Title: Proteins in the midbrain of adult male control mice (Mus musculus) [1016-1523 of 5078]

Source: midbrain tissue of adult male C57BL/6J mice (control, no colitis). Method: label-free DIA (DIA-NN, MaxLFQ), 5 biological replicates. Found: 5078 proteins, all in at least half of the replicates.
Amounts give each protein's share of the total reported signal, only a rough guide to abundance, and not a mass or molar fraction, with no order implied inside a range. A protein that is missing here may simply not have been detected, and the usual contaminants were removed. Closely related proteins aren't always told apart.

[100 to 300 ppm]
Gene,Accession
Aamdc,Q8R0P4
Abce1,P61222
Acsl6,Q91WC3
Acss1,Q99NB1
Actn2,Q9JI91
Acy1,Q99JW2
Ahi1,Q8K3E5
Ahnak2,F7DBB3
Aimp1,P31230
Akap12,Q9WTQ5
Aldh1a1,P24549
Ap1s2,Q9DB50
Api5,O35841
Araf,P04627
Arf4,P61750
Arhgef7,Q9ES28
Arl2,Q9D0J4
Arrb1,Q8BWG8
Atp2b2,Q9R0K7
Avl9,Q80U56
Bckdha,P50136
Cct4,P80315
Chm,Q9QXG2
Chmp7,Q8R1T1
Ckap5,A2AGT5
Clip2,Q9Z0H8
Clvs1,Q9D4C9
Cntn2,Q61330
Cog6,Q8R3I3
Cope,O89079
Copz1,P61924
Cpne1,Q8C166
Cpne6,Q9Z140
Csde1,Q91W50
Csnk2a2,O54833
Decr1,Q9CQ62
Dlg4,Q62108
Dmd,P11531
Eea1,Q8BL66
Eif2s2,Q99L45
Eif3i,Q9QZD9
Eif3l,Q8QZY1
Eif4g2,Q62448
Elp1,Q7TT37
Eps15l1,Q60902
Erp29,P57759
Etf1,Q8BWY3
Fam98b,Q80VD1
Fdps,Q920E5
Fermt2,Q8CIB5
Fhl1,P97447
Fkbp15,Q6P9Q6
Gak,Q99KY4
Gart,Q64737
Gbe1,Q9D6Y9
Get4,Q9D1H7
Gmppb,Q8BTZ7
Gsk3a,Q2NL51
Gstt3,Q99L20
Gucy1b1,O54865
H1-5,P43276
Hcfc1,Q61191
Hdhd2,Q3UGR5
Hdhd3,Q9CYW4
Hdlbp,Q8VDJ3
Hmgcs1,Q8JZK9
Hnmt,Q91VF2
Hnrnpd,Q60668
Htatsf1,Q8BGC0
Htt,P42859
Idh3g,P70404
Igsf8,Q8R366
Ipo5,Q8BKC5
Itsn1,Q9Z0R4
Kbtbd11,Q8BNW9
Kif5b,Q61768
Kyat3,Q71RI9
Lsm8,Q6ZWM4
Marcks,P26645
Matr3,Q8K310
Mpp2,Q9WV34
Mpp3,O88910
Mtmr7,Q9Z2C9
Myef2,Q8C854
Myh10,Q61879
Nadk2,Q8C5H8
Nae1,Q8VBW6
Nedd4,P46935
Nono,Q99K48
Nptn,P97300
Nrbp2,Q91V36
Nrcam,Q810U4
Nt5m,Q8VCE6
Oscp1,Q8BHW2
Oxct1,Q9D0K2
Oxsr1,Q6P9R2
Pccb,Q99MN9
Pck2,Q8BH04
Pcsk1n,Q9QXV0
Pepd,Q11136
Plcxd3,Q8BLJ3
Plin3,Q9DBG5
Pmpcb,Q9CXT8
Ppp1r9b,Q6R891
Prkcb,P68404
Prpsap2,Q8R574
Prune1,Q8BIW1
Psmc1,P62192
Psme1,P97371
Ptges3,Q9R0Q7
Ptpn23,Q6PB44
Rab21,P35282
Rab4b,Q91ZR1
Rangap1,P46061
Rgs6,Q9Z2H2
Rnpep,Q8VCT3
Rpl10l/Rpl10,P86048
Rplp0,P14869
Sart3,Q9JLI8
Serbp1,Q9CY58
Sf3b2,Q3UJB0
Sirt2,Q8VDQ8
Slc12a5,Q91V14
Slc6a17,Q8BJI1
Snx4,Q91YJ2
Snx5,Q9D8U8
Sparc,P07214
Tardbp,Q921F2
Tcea1,P10711
Tmem33,Q9CR67
Trappc2l,Q9JME7
Ttll12,Q3UDE2
Tubb6,Q922F4
Tubg1,P83887
Twf2,Q9Z0P5
Uba5,Q8VE47
Ube3a,O08759
Upf1,Q9EPU0
Vcan,Q62059
Vdac2,Q60930
Vps11,Q91W86
Vps25,Q9CQ80
Vps26b,Q8C0E2
Vps50,Q8CI71
Vps51,Q3UVL4
Vta1,Q9CR26
Wasl,Q91YD9
Wdr13,Q91V09

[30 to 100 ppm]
Gene name,Accession
Abcf2,Q99LE6
Abhd12,Q99LR1
Acaca,Q5SWU9
Acad8,Q9D7B6
Acadsb,Q9DBL1
Acbd6,Q9D061
Acot11,Q8VHQ9
Actr1b,Q8R5C5
Actr3b,Q641P0
Adam10,O35598
Ado,Q6PDY2
Adprh,P54923
Adprs,Q8CG72
Adsl,P54822
Adss1,P28650
Akr1b10,D3Z494
Akr1e2,Q9DCT1
Alg2,Q9DBE8
Ampd3,O08739
Ankmy2,Q3TPE9
Anp32e,P97822
Ap3s2,Q8BSZ2
Appl2,Q8K3G9
Arfgap1,Q9EPJ9
Arfip2,Q8K221
Arhgef12,Q8R4H2
Arl1,P61211
Arl6ip5,Q8R5J9
Arl8a,Q8VEH3
Armc6,Q8BNU0
Armt1,A6H630
Arsb,P50429
Asah1,Q9WV54
Atat1,Q8K341
Atl1,Q8BH66
Atp5po,Q9DB20
Atpaf1,Q811I0
Atxn2l,Q7TQH0
Bcap31,Q61335
Blmh,Q8R016
Bphl,Q8R164
Braf,P28028
Brsk1,Q5RJI5
Bsn,O88737
Cadps2,Q8BYR5
Calu,O35887
Camk1,Q91YS8
Camkk1,Q8VBY2
Camkk2,Q8C078
Camsap2,Q8C1B1
Capn1,O35350
Carmil2,Q3V3V9
Cbr3,Q8K354
Cbr4,Q91VT4
Cc2d1a,Q8K1A6
Ccdc6,D3YZP9
Cda,P56389
Cdc42bpb,Q7TT50
Cep170,Q6A065
Cep170b,Q80U49
Chkb,O55229
Chmp4b,Q9D8B3
Chordc1,Q9D1P4
Chp1,P61022
Clint1,Q99KN9
Cluh,Q5SW19
Comt,O88587
Copg2,Q9QXK3
Cops6,O88545
Coro2b,Q8BH44
Crat,P47934
Cul1,Q9WTX6
Cul4b,A2A432
Czib,Q8BHG2
Dclk2,Q6PGN3
Ddah2,Q99LD8
Ddx3x,Q62167
Dgkq,Q6P5E8
Dhdh,Q9DBB8
Dhx15,O35286
Dip2a,Q8BWT5
Dip2b,Q3UH60
Dnaja1,P63037
Dnaja2,Q9QYJ0
Dnajb1,Q9QYJ3
Dnajb2,Q9QYI5
Dnajb4,Q9D832
Dpp6,Q9Z218
Dpp8,Q80YA7
Dtymk,P97930
Ecpas,Q6PDI5
Efl1,Q8C0D5
Efnb3,O35393
Eif1/Eif1b,P48024
Eif3a,P23116
Eif3g,Q9Z1D1
Eif3h,Q91WK2
Eif4a3,Q91VC3
Elavl1,P70372
Elavl4,Q61701
Elmo2,Q8BHL5
Eml4,Q3UMY5
Enah,Q03173
Endog,O08600
Epm2aip1,Q8VEH5
Eps8,Q08509
Ero1a,Q8R180
Exoc1,Q8R3S6
Exoc2,Q9D4H1
Exoc3,Q6KAR6
Exoc7,O35250
Faf1,P54731
Fam114a2,Q8VE88
Fam120c,Q8C3F2
Farsa,Q8C0C7
Fbl,P35550
Fbxl16,A2RT62
Fdxr,Q61578
Flnb,Q80X90
Flnc,Q8VHX6
Fn3k,Q9ER35
Fnta,Q61239
Fsd1,Q7TPM6
G3bp2,P97379
Galk1,Q9R0N0
Gapvd1,Q6PAR5
Gcn1,E9PVA8
Gfm1,Q8K0D5
Ggt7,Q99JP7
Gmds,Q8K0C9
Gna11,P21278
Gnas,Q6R0H7
Gpcpd1,Q8C0L9
Gripap1,Q8VD04
Gsdme,Q9Z2D3
Gsn,P13020
Gspt2,Q149F3
Gss,P51855
Hacd3,Q8K2C9
Hap1,O35668
Hdgfl2,Q3UMU9
Hgs,Q99LI8
Hint2,Q9D0S9
Hint3,Q9CPS6
Hmgb1,P63158
Hmgcl,P38060
Hnrnpc,Q9Z204
Hnrnph1,O35737
Hnrnpll,Q921F4
Hnrnpr,Q8VHM5
Hnrnpul2,Q00PI9
Hsd17b8,P50171
Hsdl2,Q2TPA8
Hspb1,P14602
Hspbp1,Q99P31
Huwe1,Q7TMY8
Hycc2,Q8C729
Iars1,Q8BU30
Ift81,O35594
Impdh2,P24547
Inpp1,P49442
Inppl1,Q6P549
Ipo4,Q8VI75
Iqsec1,Q8R0S2
Irgq,Q8VIM9
Isca1,Q9D924
Itih3,Q61704
Itpk1,Q8BYN3
Kars1,Q99MN1
Katnb1,Q8BG40
Kif3a,P28741
Lamtor1,Q9CQ22
Larp1,Q6ZQ58
Lars1,Q8BMJ2
Lgi3,Q8K406
Lin7a,Q8JZS0
Lman2,Q9DBH5
Lonp1,Q8CGK3
Lsm4,Q9QXA5
Lypla1,P97823
Lztfl1,Q9JHQ5
Macroh2a1,Q9QZQ8
Madd,Q80U28
Mapk9,Q9WTU6
Mccc2,Q3ULD5
Me2,Q99KE1
Me3,Q8BMF3
Metap1,Q8BP48
Metap2,O08663
Mob2,Q8VI63
Mpp1,P70290
Msra,Q9D6Y7
Mthfd1l,Q3V3R1
Mtx3,D3YTP3
Myg1,Q9JK81
Myl12b,Q3THE2
Myl6,Q60605
Myl9,Q9CQ19
Mylk,Q6PDN3
Myo18a,Q9JMH9
Naa15,Q80UM3
Naca,P70670
Nacad,Q5SWP3
Naga,Q9QWR8
Nap1l1,P28656
Naxd,Q9CZ42
Nbea,Q9EPN1
Nceh1,Q8BLF1
Ndufa4,Q62425
Nf1,Q04690
Ngef,Q8CHT1
Nln,Q91YP2
Nos1,Q9Z0J4
Nrdc,Q8BHG1
Nt5c2,Q3V1L4
Nudcd3,Q8R1N4
Nudt10/Nudt11,P0C027
Nudt2,P56380
Nudt4,Q8R2U6
Nudt5,Q9JKX6
Numbl,O08919
Oplah,Q8K010
Padi2,Q08642
Paip1,Q8VE62
Pakap,O54931
Pam,P97467
Pbdc1,Q9D0B6
Pcbd2,Q9CZL5
Pdcd6,P12815
Pdia6,Q922R8
Pdk2,Q9JK42
Pdlim1,O70400
Pdxdc1,Q99K01
Pex5l,Q8C437
Pfkfb2,P70265
Pgrmc2,Q80UU9
Phb2,O35129
Phkb,Q7TSH2
Phospho1,Q8R2H9
Picalm,Q7M6Y3
Pitpnc1,Q8K4R4
Plcg1,Q62077
Plcl1,Q3USB7
Pmm1,O35621
Pnmal2,G3X9N3
Ppcs,Q8VDG5
Ppih,Q9D868
Ppm1f,Q8CGA0
Ppp1r9a,H3BJD0
Prkar1b,P12849
Prkcg,P63318
Prpf19,Q99KP6
Prph,P15331
Prrc2a,Q7TSC1
Prxl2a,Q9CYH2
Psmc6,P62334
Psmd8,Q9CX56
Psmf1,Q8BHL8
Psph,Q99LS3
Puf60,Q3UEB3
Pycr2,Q922Q4
Pycr3,Q9DCC4
Pygl,Q9ET01
Pzp,Q61838
Qki,Q9QYS9
Rab31,Q921E2
Rab3gap2,Q8BMG7
Rab9b,Q8BHH2
Rabif,Q91X96
Rad23a,P54726
Rad23b,P54728
Rap1gap2,Q5SVL6
Rapgef2,Q8CHG7
Rapgef6,A0A5F8MPT3
Rasgrf1,P27671
Relch,Q148V7
Rnf14,Q9JI90
Rph3a,P47708
Rpl21,O09167
Rps15,P62843
Rps20,P60867
Rps4x,P62702
Rps6ka2,Q9WUT3
Rraga,Q80X95
Ruvbl1,P60122
Sacm1l,Q9EP69
Sarm1,Q6PDS3
Sbf1,Q6ZPE2
Scai,Q8C8N2
Sec14l2,Q99J08
Sec24c,A0A286YDI8
Sema4b,Q62179
Serpina3k,P07759
Sgsm1,Q8BPQ7
Sh3glb1,Q9JK48
Shfl,Q8CAK3
Shmt2,Q9CZN7
Shroom2,A2ALU4
Skic8,Q9ERF3
Slc17a6,Q8BLE7
Slc25a3,Q8VEM8
Slc27a4,Q91VE0
Slk,O54988
Snrpa,Q62189
Snta1,Q61234
Snx12,O70493
Snx30,Q8CE50
Snx6,Q6P8X1
Spag9,Q58A65
Spred1,Q924S8
Srp68,Q8BMA6
Srr,Q9QZX7
Srrt,Q99MR6
Srsf6,Q3TWW8
Stat1,P42225
Stk38l,Q7TSE6
Stmn2,P55821
Supt16h,Q920B9
Taco1,Q8K0Z7
Tbca,P48428
Tceal3,Q8R0A5
Tcerg1,Q8CGF7
Tf,Q921I1
Thnsl1,Q8BH55
Thnsl2,Q80W22
Tmed10,Q9D1D4
Tmem30a,Q8VEK0
Tns3,Q5SSZ5
Tomm34,Q9CYG7
Tph2,Q8CGV2
Tpm4,Q6IRU2
Trap1,Q9CQN1
Trappc5,Q9CQA1
Tsg101,Q61187
Ttc1,Q91Z38
Ttc9,Q3V038
Tuba8,Q9JJZ2
Uap1l1,Q3TW96
Uba2,Q9Z1F9
Uba6,Q8C7R4
UBE2E1,P51965
Ube2z,Q3UE37
Ublcp1,Q8BGR9
Ubr4,A2AN08
Ubxn6,Q99PL6
Umps,P13439
Uqcrc1,Q9CZ13
Uqcrc2,Q9DB77
Usp7,Q6A4J8
Usp8,Q80U87
Vdac1,Q60932
Vipas39,Q8BGQ1
Wasf1,Q8R5H6
Wasf2,Q8BH43
Wdr26,Q8C6G8
Wdr47,Q8CGF6
Wipf3,P0C7L0
Wnk1,P83741
Xpnpep1,Q6P1B1
Zranb2,Q9R020